# H3K9me3-proximal proteins in human MCF7 cells by antibody-targeted ProtA-Turbo biotinylation

Permeabilized MCF7 breast cancer cells were incubated with an antibody against trimethylated lysine 9 of histone H3 (H3K9me3), a mark of constitutive heterochromatin. A Protein A–TurboID fusion then bound the antibody and biotinylated nearby proteins once biotin was added. Biotinylated proteins were captured on streptavidin and compared with the same procedure using a non-specific rabbit IgG.

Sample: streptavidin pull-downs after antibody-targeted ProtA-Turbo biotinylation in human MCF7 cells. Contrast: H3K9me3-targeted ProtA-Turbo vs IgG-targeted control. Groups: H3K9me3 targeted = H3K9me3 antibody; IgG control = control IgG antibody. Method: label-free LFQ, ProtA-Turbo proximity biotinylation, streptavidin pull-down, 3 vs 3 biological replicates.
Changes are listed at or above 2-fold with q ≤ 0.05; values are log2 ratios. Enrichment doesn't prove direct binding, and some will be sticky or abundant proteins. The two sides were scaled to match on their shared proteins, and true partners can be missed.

Of 1116 proteins tested, 72 were enriched.

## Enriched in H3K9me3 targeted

| gene | name | log2 ratio |
| --- | --- | --- |
| INCENP | Inner centromere protein | +6.8 |
| EHMT1 | Histone-lysine N-methyltransferase EHMT1 | +6.5 |
| NIPBL | Nipped-B-like protein | +4.9 |
| ATRX | Transcriptional regulator ATRX | +4.7 |
| NSD1 | Histone-lysine N-methyltransferase, H3 lysine-36 specific | +4.0 |
| WIZ | WIZ zinc finger | +3.4 |
| CDYL | Chromodomain Y-like protein | +3.1 |
| CHAMP1 | Chromosome alignment-maintaining phosphoprotein 1 | +3.1 |
| HELLS | Lymphoid-specific helicase | +2.8 |
| ZNF280D | Zinc finger protein 280D | +2.8 |
| TRIM24 | Transcription intermediary factor 1-alpha | +2.7 |
| ZNF280C | Zinc finger protein 280C | +2.6 |
| TPX2 | Targeting protein for Xklp2 | +2.6 |
| SMCHD1 | Structural maintenance of chromosomes flexible hinge domain-containing protein 1 | +2.4 |
| TASOR2 | Protein TASOR 2 | +2.3 |
| TRIM28 | Transcription intermediary factor 1-beta | +2.3 |
| MIDEAS | Mitotic deacetylase-associated SANT domain protein | +2.3 |
| ZMYM4 | Zinc finger MYM-type protein 4 | +2.3 |
| TRIP12 | E3 ubiquitin-protein ligase TRIP12 | +2.2 |
| MCM7 | DNA replication licensing factor MCM7 | +2.1 |
| MKI67 | Proliferation marker protein Ki-67 | +2.0 |
| POGZ | Pogo transposable element with ZNF domain | +1.9 |
| SMARCA5 | SWI/SNF-related matrix-associated actin-dependent regulator of chromatin subfamily A member 5 | +1.8 |
| BAZ1B | Tyrosine-protein kinase BAZ1B | +1.7 |
| KDM2A | Lysine-specific demethylase 2A | +1.7 |
| ZNF512 | Zinc finger protein 512 | +1.7 |
| KMT5C | Histone-lysine N-methyltransferase KMT5C | +1.6 |
| ZMYM3 | Zinc finger MYM-type protein 3 | +1.6 |
| NSD2 | Histone-lysine N-methyltransferase NSD2 | +1.5 |
| MACROH2A2 | Core histone macro-H2A.2 | +1.5 |
| ADNP | Activity-dependent neuroprotector homeobox protein | +1.5 |
| MPHOSPH8 | M-phase phosphoprotein 8 | +1.5 |
| ZNF148 | Zinc finger protein 148 | +1.5 |
| ZMYM2 | Zinc finger MYM-type protein 2 | +1.4 |
| KAT7 | Histone acetyltransferase KAT7 | +1.4 |
| CENPB | Major centromere autoantigen B | +1.4 |
| ZNF512B | Zinc finger protein 512B | +1.4 |
| HP1BP3 | Heterochromatin protein 1-binding protein 3 | +1.3 |
| PHF14 | PHD finger protein 14 | +1.3 |
| RSF1 | Remodeling and spacing factor 1 | +1.3 |
| SCML2 | Sex comb on midleg-like protein 2 | +1.3 |
| ZNF217 | Zinc finger protein 217 | +1.3 |
| RIF1 | Telomere-associated protein RIF1 | +1.3 |
| GTF2I | General transcription factor II-I | +1.3 |
| Q7Z757 | NUMA1 protein | +1.2 |
| TASOR | Protein TASOR | +1.2 |
| CUX1 | Homeobox protein cut-like 1 | +1.2 |
| MCM3 | DNA replication licensing factor MCM3 | +1.2 |
| CHD6 | Chromodomain-helicase-DNA-binding protein 6 | +1.2 |
| ATAD2 | ATPase family AAA domain-containing protein 2 | +1.2 |
| PSIP1 | PC4 and SFRS1-interacting protein | +1.2 |
| PARP1 | Poly [ADP-ribose] polymerase 1 | +1.2 |
| RREB1 | Ras-responsive element-binding protein 1 | +1.1 |
| RAI1 | Retinoic acid-induced protein 1 | +1.1 |
| PHC3 | Polyhomeotic-like protein 3 | +1.1 |
| MDC1 | Mediator of DNA damage checkpoint protein 1 | +1.1 |
| CBX3 | Chromobox protein homolog 3 | +1.1 |
| CENPC | Centromere protein C | +1.1 |
| MACROH2A1 | Core histone macro-H2A.1 | +1.1 |
| CHD4 | Chromodomain-helicase-DNA-binding protein 4 | +1.1 |
| ZNF384 | Zinc finger protein 384 | +1.0 |
| CBX5 | Chromobox protein homolog 5 | +1.0 |
| ZFP62 | Zinc finger protein 62 homolog | +1.0 |

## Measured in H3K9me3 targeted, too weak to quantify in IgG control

| gene | name | replicates detected |
| --- | --- | --- |
| FLYWCH1 | FLYWCH-type zinc finger-containing protein 1 | 3/3 |
| LRIF1 | Ligand-dependent nuclear receptor-interacting factor 1 | 3/3 |
| MGA | MAX gene-associated protein | 3/3 |
| PREX1 | Phosphatidylinositol 3,4,5-trisphosphate-dependent Rac exchanger 1 protein | 3/3 |
| ZNF644 | Zinc finger protein 644 | 3/3 |
| CBX1 | Chromobox protein homolog 1 | 3/3 |
| HDGFL2 | Hepatoma-derived growth factor-related protein 2 | 3/3 |
| ORC2 | Origin recognition complex subunit 2 | 3/3 |
| GRHL2 | Grainyhead-like protein 2 homolog | 3/3 |

The enriched proteins include heterochromatin and centromere factors, among them the HP1 proteins CBX1 and CBX3, the H3K9 methyltransferase EHMT1 and its partner WIZ, the H4K20 methyltransferase KMT5C, ATRX and CENPB, with INCENP at the top. FLYWCH1 was detected only with the H3K9me3 antibody. Enrichment reflects proximity to the mark rather than cellular abundance.